## gshA – Glutamate--cysteine ligase in Escherichia coli [P0A6W9]

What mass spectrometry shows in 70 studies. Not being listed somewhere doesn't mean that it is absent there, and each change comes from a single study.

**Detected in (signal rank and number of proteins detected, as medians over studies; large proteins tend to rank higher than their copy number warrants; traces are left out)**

cultured cells (Escherichia coli with Escherichia virus T7)	no. 470 of 2700 (1 study)
cultured cells (Escherichia coli with Piromyces finnis)	no. 400 of 1600 (1 study)
cultured cells (Escherichia coli with Eggerthella lenta)	no. 500 of 1300 (1 study)
cultured cells	no. 590 of 1700 (62 studies, middle half 480 to 660)
adhered cells	no. 550 of 1000 (1 study)
cultured cells (Escherichia coli with Escherichia phage hildybeyeler)	no. 880 of 2400 (1 study)
biofilm	no. 860 of 2100 (2 studies, 810 to 920)

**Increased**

nitroxoline-resistant mutant M1 vs wild type, in Escherichia coli ATCC 25922 grown to early stationary phase in Mueller-Hinton broth: 1.8× (n=4)
nitroxoline-resistant mutant M7 vs wild type, in Escherichia coli ATCC 25922 grown to early stationary phase in Mueller-Hinton broth: 2× (n=4)
nitroxoline-resistant mutant M10 vs wild type, in Escherichia coli ATCC 25922 grown to early stationary phase in Mueller-Hinton broth: 4.8× (n=4)
EPEC-1 infection (2 h) vs uninfected, in human SNU-C5 colorectal cancer cells: 16× (n=2)
EPEC-2 infection (2 h) vs uninfected, in human SNU-C5 colorectal cancer cells: 13× (n=2)
EPEC-1 TirAA infection (2 h) vs uninfected, in human SNU-C5 colorectal cancer cells: 19× (n=2)

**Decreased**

periplasmic hGH production (DsbA signal peptide) vs empty vector, in Escherichia coli W3110 Δrha cells carrying a rhamnose-inducible expression vector, grown in LB: quantified only in empty vector (n=3)
periplasmic hGH production (OmpA signal peptide) vs empty vector, in Escherichia coli W3110 Δrha cells carrying a rhamnose-inducible expression vector, grown in LB: 3.4× (n=3)

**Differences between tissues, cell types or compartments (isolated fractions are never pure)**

Tris/Triton X-100-soluble fraction vs Tris-soluble fraction, in Escherichia coli K-12 MG1655 cells grown in LB to early stationary phase: quantified only in Tris-soluble (n=3)